# EHMT2 inhibition with BRD4770 in T-antigen-depleted human WaGa Merkel cell carcinoma cells

BRD4770 inhibits EHMT2 (G9a), a histone methyltransferase that places H3K9 methylation and supports DNA damage signalling. WaGa Merkel cell carcinoma cells in which the Merkel cell polyomavirus T antigens had been knocked down by a doxycycline-induced shRNA for 9 days were treated with BRD4770 for the final 2 days and compared with knockdown cells left untreated.

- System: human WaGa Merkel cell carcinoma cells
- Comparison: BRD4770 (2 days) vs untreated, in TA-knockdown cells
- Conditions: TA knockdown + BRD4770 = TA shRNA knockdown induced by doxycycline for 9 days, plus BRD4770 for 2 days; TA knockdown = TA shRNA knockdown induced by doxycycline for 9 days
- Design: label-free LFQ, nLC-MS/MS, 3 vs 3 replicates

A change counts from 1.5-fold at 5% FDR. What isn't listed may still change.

Of 3914 proteins compared, 2 were higher and 1 lower in “TA knockdown + BRD4770” than in “TA knockdown”.

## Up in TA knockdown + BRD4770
TFRC (Transferrin receptor protein 1): 4.3-fold, 3/3 agree, q=4e-05; HK2 (Hexokinase-2): 2.8-fold, 3/3 agree, q=0.006.

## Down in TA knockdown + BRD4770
NDUFS1 (NADH-ubiquinone oxidoreductase 75 kDa subunit, mitochondrial): 2.1-fold, 3/3 agree, q=0.006.

The inhibitor left the proteome largely unchanged: transferrin receptor and hexokinase-2 rose and the complex I subunit NDUFS1 fell. A similar shift appears when BRD4770 is given to cells without the knockdown.